# Gallus gallus PLXNC1 – Sema domain-containing protein [A0A3Q2UKR5]

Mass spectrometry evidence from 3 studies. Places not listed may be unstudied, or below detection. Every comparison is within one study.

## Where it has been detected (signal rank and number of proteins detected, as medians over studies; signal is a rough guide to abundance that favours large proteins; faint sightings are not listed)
  chondrogenic micromass culture — #2100 of 5900 (1 study)
  brain — #2700 of 6300 (1 study)

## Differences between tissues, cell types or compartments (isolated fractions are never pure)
  migrasomes (collagen) vs cell body, in Gallus gallus embryo cells: 3.3x higher (n=3)
  migrasomes (trypsin) vs cell body, in Gallus gallus embryo cells: 2.7x higher (n=2)